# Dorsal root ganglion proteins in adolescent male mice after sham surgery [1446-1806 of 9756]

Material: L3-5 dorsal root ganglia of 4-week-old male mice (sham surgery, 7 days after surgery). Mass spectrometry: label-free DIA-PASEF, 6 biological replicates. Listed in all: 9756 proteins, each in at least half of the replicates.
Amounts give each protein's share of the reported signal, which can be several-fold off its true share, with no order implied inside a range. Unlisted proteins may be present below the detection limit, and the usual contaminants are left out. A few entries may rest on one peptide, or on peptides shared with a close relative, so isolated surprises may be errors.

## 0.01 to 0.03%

| Gene name | Protein name |
| --- | --- |
| Aak1 | AP2-associated protein kinase 1 |
| Abat | 4-aminobutyrate aminotransferase, mitochondrial |
| Abcd3 | ATP-binding cassette sub-family D member 3 |
| Abcf1 | ATP-binding cassette sub-family F member 1 |
| Abi1 | Abl interactor 1 |
| Acads | Short-chain specific acyl-CoA dehydrogenase, mitochondrial |
| Aco1 | Cytoplasmic aconitate hydratase |
| Acot13 | Acyl-coenzyme A thioesterase 13 |
| Acox1 | Peroxisomal acyl-coenzyme A oxidase 1 |
| Acsf3 | Malonate--CoA ligase ACSF3, mitochondrial |
| Acss2 | Acetyl-coenzyme A synthetase, cytoplasmic |
| Actn2/Actn4 | Alpha-actinin-2 |
| Adam22 | Disintegrin and metalloproteinase domain-containing protein 22 |
| Add2 | Beta-adducin |
| Adrm1 | Proteasomal ubiquitin receptor ADRM1 |
| Afg3l1/Afg3l2 | Mitochondrial inner membrane m-AAA protease component AFG3L1 |
| Agps | Alkyldihydroxyacetonephosphate synthase, peroxisomal |
| Ahctf1 | Protein ELYS |
| Akr7a2 | Aflatoxin B1 aldehyde reductase member 2 |
| Ampd2 | AMP deaminase 2 |
| Anpep | Aminopeptidase N |
| Anxa11 | Annexin A11 |
| Ap1m1 | AP-1 complex subunit mu-1 |
| Apex1 | DNA repair nuclease/redox regulator APEX1 |
| Apmap | Adipocyte plasma membrane-associated protein |
| Apoa4 | Apolipoprotein A-IV |
| Apoh | Beta-2-glycoprotein 1 |
| Arglu1 | Arginine and glutamate-rich protein 1 |
| Arhgef6 | Rho guanine nucleotide exchange factor 6 |
| Arpc5 | Actin-related protein 2/3 complex subunit 5 |
| Arpin | Arpin |
| Atad3 |  |
| Atp1b2 | Sodium/potassium-transporting ATPase subunit beta-2 |
| Atp6v0a1 | V-type proton ATPase 116 kDa subunit a 1 |
| Atp6v0d1 | V-type proton ATPase subunit d 1 |
| Atp9a | Probable phospholipid-transporting ATPase IIA |
| Banf1 | Barrier-to-autointegration factor |
| Bcat1 | Branched-chain-amino-acid aminotransferase, cytosolic |
| Blmh | Bleomycin hydrolase |
| Blvra | Biliverdin reductase A |
| Bri3bp | BRI3-binding protein |
| Btf3l4 | Transcription factor BTF3 homolog 4 |
| Bzw1 | eIF5-mimic protein 2 |
| Bzw2 |  |
| C1qbp | Complement component 1 Q subcomponent-binding protein, mitochondrial |
| Cab39l | Calcium-binding protein 39-like |
| Cars1 | Cysteine--tRNA ligase, cytoplasmic |
| Cbr3 | Carbonyl reductase [NADPH] 3 |
| Ccdc92 | Coiled-coil domain-containing protein 92 |
| Ccdc93 | Coiled-coil domain-containing protein 93 |
| Cd200 | OX-2 membrane glycoprotein |
| Cd34 | Hematopoietic progenitor cell antigen CD34 |
| Cd44 | CD44 antigen |
| Cd82 | CD82 antigen |
| Cdh1 | Cadherin-1 |
| Cdk5 | Cyclin-dependent kinase 5 |
| Chchd6 | MICOS complex subunit Mic25 |
| Chid1 | Chitinase domain-containing protein 1 |
| Chil3 | Chitinase-like protein 3 |
| Chmp3 | Charged multivesicular body protein 3 |
| Chtop | Chromatin target of PRMT1 protein |
| Ckap5 | Cytoskeleton-associated protein 5 |
| Clu | Clusterin |
| Cnot1 | CCR4-NOT transcription complex subunit 1 |
| Cntf | Ciliary neurotrophic factor |
| Cops5 | COP9 signalosome complex subunit 5 |
| Coro1c | Coronin-1C |
| Coro2b | Coronin-2B |
| Coro7 | Coronin-7 |
| Cpd | Carboxypeptidase D |
| Cpne1/Cpne3 | Copine-1 |
| Cpt2 | Carnitine O-palmitoyltransferase 2, mitochondrial |
| Cst3 | Cystatin-C |
| Ctbp1/Ctbp2 | C-terminal-binding protein 1 |
| Cul2 | Cullin-2 |
| Cul4a/Cul4b | Cullin-4A |
| Cyfip1/Cyfip2 | Cytoplasmic FMR1-interacting protein 1 |
| Dcstamp | Dendritic cell-specific transmembrane protein |
| Dctn4 | Dynactin subunit 4 |
| Degs1 | Sphingolipid delta(4)-desaturase DES1 |
| Dffa | DNA fragmentation factor subunit alpha |
| Dhcr24 | Delta(24)-sterol reductase |
| Dhrs4 | Dehydrogenase/reductase SDR family member 4 |
| Dhrs7b | Dehydrogenase/reductase SDR family member 7B |
| Dhx15 | ATP-dependent RNA helicase DHX15 |
| Dnajb7 | DnaJ homolog subfamily B member 7 |
| Dnm2/Dnm3 | Dynamin-2 |
| Dpp3 | Dipeptidyl peptidase 3 |
| Dpysl4 | Dihydropyrimidinase-related protein 4 |
| Drg1 | Developmentally-regulated GTP-binding protein 1 |
| Drg2 | Developmentally-regulated GTP-binding protein 2 |
| Dtna | Dystrobrevin alpha |
| Dync1i1 | Cytoplasmic dynein 1 intermediate chain 1 |
| Dynlt3 | Dynein light chain Tctex-type 3 |
| Ebp | 3-beta-hydroxysteroid-Delta(8),Delta(7)-isomerase |
| Ech1 | Delta(3,5)-Delta(2,4)-dienoyl-CoA isomerase, mitochondrial |
| Eea1 | Early endosome antigen 1 |
| Ehd3/Ehd4 | EH domain-containing protein 3 |
| Eif2a | Eukaryotic translation initiation factor 2A |
| Eif2b1 | Translation initiation factor eIF2B subunit alpha |
| Eif2b4 | Translation initiation factor eIF2B subunit delta |
| Eif3m | Eukaryotic translation initiation factor 3 subunit M |
| Eif4b | Eukaryotic translation initiation factor 4B |
| Eif5 | Eukaryotic translation initiation factor 5 |
| Eif6 | Eukaryotic translation initiation factor 6 |
| Emc1 | ER membrane protein complex subunit 1 |
| Emc4 | ER membrane protein complex subunit 4 |
| Emc7 | Endoplasmic reticulum membrane protein complex subunit 7 |
| Emc8 | ER membrane protein complex subunit 8 |
| Emd | Emerin |
| Eps15 | Epidermal growth factor receptor substrate 15 |
| Ergic1 | Endoplasmic reticulum-Golgi intermediate compartment protein 1 |
| Ero1a | ERO1-like protein alpha |
| Etf1 | Eukaryotic peptide chain release factor subunit 1 |
| Extl2 | Exostosin-like 2 |
| Fabp3 | Fatty acid-binding protein, heart |
| Fam3c | Protein FAM3C |
| Fbl | rRNA 2'-O-methyltransferase fibrillarin |
| Fdft1 | Squalene synthase |
| Fdxr | NADPH:adrenodoxin oxidoreductase, mitochondrial |
| Fermt1/Fermt2 | Fermitin family homolog 1 |
| Fkbp15 | FK506-binding protein 15 |
| Fn1 | Fibronectin |
| Fubp1 | Far upstream element-binding protein 1 |
| Galc | Galactocerebrosidase |
| Gamt | Guanidinoacetate N-methyltransferase |
| Gapdhs | Glyceraldehyde-3-phosphate dehydrogenase, testis-specific |
| Gclm | Glutamate--cysteine ligase regulatory subunit |
| Gcn1 | Stalled ribosome sensor GCN1 |
| Gdap1l1 | Ganglioside-induced differentiation-associated protein 1-like 1 |
| Gmpr/Gmpr2 | GMP reductase 1 |
| Gne | Bifunctional UDP-N-acetylglucosamine 2-epimerase/N-acetylmannosamine kinase |
| Golim4 | Golgi integral membrane protein 4 |
| Gorasp2 | Golgi reassembly-stacking protein 2 |
| Gpd2 | Glycerol-3-phosphate dehydrogenase, mitochondrial |
| Gps1 | COP9 signalosome complex subunit 1 |
| Grpel1 | GrpE protein homolog 1, mitochondrial |
| Gsk3b | Glycogen synthase kinase-3 beta |
| Gspt1/Gspt2 | Eukaryotic peptide chain release factor GTP-binding subunit ERF3A |
| Gsr | Glutathione reductase, mitochondrial |
| Gsta3/Gsta4 | Glutathione S-transferase A3 |
| Gstk1 | Glutathione S-transferase kappa 1 |
| Gyg1 | Glycogenin-1 |
| Habp4 | Intracellular hyaluronan-binding protein 4 |
| Hexb | Beta-hexosaminidase subunit beta |
| Hgs | Hepatocyte growth factor-regulated tyrosine kinase substrate |
| Hibch | 3-hydroxyisobutyryl-CoA hydrolase, mitochondrial |
| Hsd17b7 | 3-keto-steroid reductase/17-beta-hydroxysteroid dehydrogenase 7 |
| Hsdl1 | Inactive hydroxysteroid dehydrogenase-like protein 1 |
| Htt | Huntingtin |
| Igdcc4 | Immunoglobulin superfamily DCC subclass member 4 |
| Il1rap | Interleukin-1 receptor accessory protein |
| Iqgap2 | Ras GTPase-activating-like protein IQGAP2 |
| Isg15 | Ubiquitin-like protein ISG15 |
| Itga2 | Integrin alpha-2 |
| Itgb6 | Integrin beta-6 |
| Itpa | Inosine triphosphate pyrophosphatase |
| Itpr3 | Inositol 1,4,5-trisphosphate-gated calcium channel ITPR3 |
| Jakmip3 | Janus kinase and microtubule-interacting protein 3 |
| Kctd12 | BTB/POZ domain-containing protein KCTD12 |
| Khnyn | Protein KHNYN |
| Kif5c | Kinesin heavy chain isoform 5C |
| Kxd1 | KxDL motif-containing protein 1 |
| L1cam | Neural cell adhesion molecule L1 |
| Ldah | Lipid droplet-associated hydrolase |
| Ldlr | Low-density lipoprotein receptor |
| Letm1 | Mitochondrial proton/calcium exchanger protein |
| Lima1 | LIM domain and actin-binding protein 1 |
| Limch1 | LIM and calponin homology domains-containing protein 1 |
| Lin7a/Lin7b/Lin7c | Protein lin-7 homolog A |
| Lipa | Lysosomal acid lipase/cholesteryl ester hydrolase |
| Lonp1 | Lon protease homolog, mitochondrial |
| Lrp1 | Prolow-density lipoprotein receptor-related protein 1 |
| Lsamp | Limbic system-associated membrane protein |
| Lsm4 | U6 snRNA-associated Sm-like protein LSm4 |
| Luc7l2 | Putative RNA-binding protein Luc7-like 2 |
| Manf | Mesencephalic astrocyte-derived neurotrophic factor |
| Map7 | Ensconsin |
| Mapk8ip1 | C-Jun-amino-terminal kinase-interacting protein 1 |
| Mapre3 | Microtubule-associated protein RP/EB family member 3 |
| Matn2 | Matrilin-2 |
| Mcts1 | Malignant T-cell-amplified sequence 1 |
| Mcu | Calcium uniporter protein, mitochondrial |
| Me2 | NAD-dependent malic enzyme, mitochondrial |
| Mesd | LRP chaperone MESD |
| Metap2 | Methionine aminopeptidase 2 |
| Mfn2 | Mitofusin-2 |
| Mgll | Monoglyceride lipase |
| Mme | Neprilysin |
| Morc4 | MORC family CW-type zinc finger protein 4 |
| Mpc2 | Mitochondrial pyruvate carrier 2 |
| Mpi | Mannose-6-phosphate isomerase |
| Mri1 | Methylthioribose-1-phosphate isomerase |
| Mta2 | Metastasis-associated protein MTA2 |
| Mtarc1/Mtarc2 | Mitochondrial amidoxime-reducing component 1 |
| Mtcl1 | Microtubule cross-linking factor 1 |
| Mtrex | Exosome RNA helicase MTR4 |
| Myh14 | Myosin-14 |
| Myo1d | Unconventional myosin-Id |
| Myo1e/Myo1f | Unconventional myosin-Ie |
| Myo5a | Unconventional myosin-Va |
| Naga | Alpha-N-acetylgalactosaminidase |
| Naxe | NAD(P)H-hydrate epimerase |
| Nceh1 | Neutral cholesterol ester hydrolase 1 |
| Ncs1 | Neuronal calcium sensor 1 |
| Ndufb1 | NADH dehydrogenase [ubiquinone] 1 beta subcomplex subunit 1 |
| Ndufb11 | NADH dehydrogenase [ubiquinone] 1 beta subcomplex subunit 11, mitochondrial |
| Ndufb2 | NADH dehydrogenase [ubiquinone] 1 beta subcomplex subunit 2, mitochondrial |
| Ndufb4 | NADH dehydrogenase [ubiquinone] 1 beta subcomplex subunit 4 |
| Nes | Nestin |
| Niban1 | Protein Niban 1 |
| Niban2 | Protein Niban 2 |
| Nnt | NAD(P) transhydrogenase, mitochondrial |
| Npc2 | NPC intracellular cholesterol transporter 2 |
| Nt5c | 5'(3')-deoxyribonucleotidase, cytosolic type |
| Nt5e | 5'-nucleotidase |
| Nudt21 | Cleavage and polyadenylation specificity factor subunit 5 |
| Numa1 | Nuclear mitotic apparatus protein 1 |
| Nup214 | Nuclear pore complex protein Nup214 |
| Nup93 | Nuclear pore complex protein Nup93 |
| Ociad1 | OCIA domain-containing protein 1 |
| P2rx7 | P2X purinoceptor 7 |
| Paics | Bifunctional phosphoribosylaminoimidazole carboxylase/phosphoribosylaminoimidazole succinocarboxamide synthetase |
| Palm | Paralemmin-1 |
| Papln | Papilin |
| Pcp4 | Calmodulin regulator protein PCP4 |
| Pdcd5 | Programmed cell death protein 5 |
| Pdxk | Pyridoxal kinase |
| Pgp | Glycerol-3-phosphate phosphatase |
| Plbd2 | Putative phospholipase B-like 2 |
| Pld3 | 5'-3' exonuclease PLD3 |
| Plekha4 | Pleckstrin homology domain-containing family A member 4 |
| Plg | Plasminogen |
| Plin3 | Perilipin-3 |
| Plxnb2 | Plexin-B2 |
| Pnp | Purine nucleoside phosphorylase |
| Poldip2 | Polymerase delta-interacting protein 2 |
| Pom121 | Nuclear envelope pore membrane protein POM 121 |
| Por | NADPH--cytochrome P450 reductase |
| Postn | Periostin |
| Ppid | Peptidyl-prolyl cis-trans isomerase D |
| Ppp5c | Serine/threonine-protein phosphatase 5 |
| Ppt1 | Palmitoyl-protein thioesterase 1 |
| Prep | Prolyl endopeptidase |
| Prkar1a | cAMP-dependent protein kinase type I-alpha regulatory subunit |
| Prkar2a | cAMP-dependent protein kinase type II-alpha regulatory subunit |
| Prkar2b | cAMP-dependent protein kinase type II-beta regulatory subunit |
| Prkca | Protein kinase C alpha type |
| Prnp | Major prion protein |
| Prps1 | Ribose-phosphate pyrophosphokinase 1 |
| Prrg3 | Transmembrane gamma-carboxyglutamic acid protein 3 |
| Psme1 | Proteasome activator complex subunit 1 |
| Psme2 | Proteasome activator complex subunit 2 |
| Ptma | Prothymosin alpha |
| Ptpa | Serine/threonine-protein phosphatase 2A activator |
| Puf60 | Poly(U)-binding-splicing factor PUF60 |
| Pxn | Paxillin |
| Pygm | Glycogen phosphorylase, muscle form |
| Qki | KH domain-containing RNA-binding protein QKI |
| Rab15 | Ras-related protein Rab-15 |
| Rab35 | Ras-related protein Rab-35 |
| Rad23a/Rad23b | UV excision repair protein RAD23 homolog A |
| Rad23b | UV excision repair protein RAD23 homolog B |
| Rap1b | Ras-related protein Rap-1b |
| Rcc2 | Protein RCC2 |
| Rcn1 | Reticulocalbin-1 |
| Rhog | Rho-related GTP-binding protein RhoG |
| Rida | 2-iminobutanoate/2-iminopropanoate deaminase |
| Rnf14 | E3 ubiquitin-protein ligase RNF14 |
| Rnf20/Rnf40 | E3 ubiquitin-protein ligase BRE1A |
| Rnmt | mRNA cap guanine-N(7) methyltransferase |
| Rnps1 | RNA-binding protein with serine-rich domain 1 |
| Rpl22l1 | Ribosomal protein eL22-like 1 |
| Rpl39 | Large ribosomal subunit protein eL39 |
| RtcA | RNA 3'-terminal phosphate cyclase |
| Ruvbl2 | RuvB-like 2 |
| Ryr2 | Ryanodine receptor 2 |
| S100a1 | Protein S100-A1 |
| Safb/Safb2 | Scaffold attachment factor B1 |
| Sar1b | Small COPII coat GTPase SAR1B |
| Sarnp | SAP domain-containing ribonucleoprotein |
| Sbds | Ribosome maturation protein SBDS |
| Scfd1 | Sec1 family domain-containing protein 1 |
| Sdcbp | Syntenin-1 |
| Sec13 | Protein SEC13 homolog |
| Sec61a2 | Protein transport protein Sec61 subunit alpha isoform 2 |
| Sel1l | Protein sel-1 homolog 1 |
| Selenof | Selenoprotein F |
| Septin6 | Septin-6 |
| Setd3 | Actin-histidine N-methyltransferase |
| Sfxn1 | Sideroflexin-1 |
| Sgcb | Beta-sarcoglycan |
| Sgce | Epsilon-sarcoglycan |
| Sgpl1 | Sphingosine-1-phosphate lyase 1 |
| Sigmar1 | Sigma non-opioid intracellular receptor 1 |
| Slc1a4 | Neutral amino acid transporter A |
| Slc25a16 | Solute carrier family 25 member 16 |
| Slc7a5 | Large neutral amino acids transporter small subunit 1 |
| Snap25 | Synaptosomal-associated protein 25 |
| Sncb | Beta-synuclein |
| Snrpa1 | U2 small nuclear ribonucleoprotein A' |
| Snx12 | Sorting nexin-12 |
| Snx2 | Sorting nexin-2 |
| Snx3 | Sorting nexin-3 |
| Sod3 | Extracellular superoxide dismutase [Cu-Zn] |
| Spock2 | Testican-2 |
| Spr | Sepiapterin reductase |
| Sqstm1 | Sequestosome-1 |
| Srp14 | Signal recognition particle 14 kDa protein |
| Srsf5 | Serine/arginine-rich splicing factor 5 |
| Srsf9 | Serine/arginine-rich splicing factor 9 |
| Ssr1 | Translocon-associated protein subunit alpha |
| Stub1 | E3 ubiquitin-protein ligase CHIP |
| Stx1b | Syntaxin-1B |
| Stx4 | Syntaxin-4 |
| Sub1 | Activated RNA polymerase II transcriptional coactivator p15 |
| Sult4a1 | Sulfotransferase 4A1 |
| Surf4 | Surfeit locus protein 4 |
| Syp | Synaptophysin |
| Tanc2 | Protein TANC2 |
| Tango2 | Transport and Golgi organization 2 homolog |
| Tbca | Tubulin-specific chaperone A |
| Tbcc | Tubulin-specific chaperone C |
| Tbl2 | Transducin beta-like protein 2 |
| Tex264 | Testis-expressed protein 264 homolog |
| Timm44 | Mitochondrial import inner membrane translocase subunit TIM44 |
| Timm50 | Mitochondrial import inner membrane translocase subunit TIM50 |
| Tjp1 | Tight junction protein 1 |
| Tlcd3b | Ceramide synthase |
| Tmco1 | Calcium load-activated calcium channel |
| Tmed4 | Transmembrane emp24 domain-containing protein 4 |
| Tmem109 | Voltage-gated monoatomic cation channel TMEM109 |
| Tmem30a | Cell cycle control protein 50A |
| Tmem35a | Novel acetylcholine receptor chaperone |
| Tmem43 | Transmembrane protein 43 |
| Tmem65 | Transmembrane protein 65 |
| Tmod1 | Tropomodulin-1 |
| Tmx1 | Thioredoxin-related transmembrane protein 1 |
| Tnni2 | Troponin I, fast skeletal muscle |
| Tom1l2 | TOM1-like protein 2 |
| Tomm22 | Mitochondrial import receptor subunit TOM22 homolog |
| Tpd52 | Tumor protein D52 |
| Tpp1 | Tripeptidyl-peptidase 1 |
| Tpr | Nucleoprotein TPR |
| Tra2b | Transformer-2 protein homolog beta |
| Trappc6b | Trafficking protein particle complex subunit 6B |
| Trarg1 | Trafficking regulator of GLUT4 1 |
| Trim36 | E3 ubiquitin-protein ligase Trim36 |
| Tst | Thiosulfate sulfurtransferase |
| Ttl | Tubulin--tyrosine ligase |
| Ttyh1 | Protein tweety homolog 1 |
| Twf1 | Twinfilin-1 |
| Ube2d1/Ube2d2/Ube2d3 | Ubiquitin-conjugating enzyme E2 D1 |
| Ube2m | NEDD8-conjugating enzyme Ubc12 |
| Ube3c | Ubiquitin-protein ligase E3C |
| Ube4b | Ubiquitin conjugation factor E4 B |
| Ubr4 | E3 ubiquitin-protein ligase UBR4 |
| Ubxn1 | UBX domain-containing protein 1 |
| Uqcrh | Cytochrome b-c1 complex subunit 6, mitochondrial |
| Uqcrq | Cytochrome b-c1 complex subunit 8 |
| Xpo1 | Exportin-1 |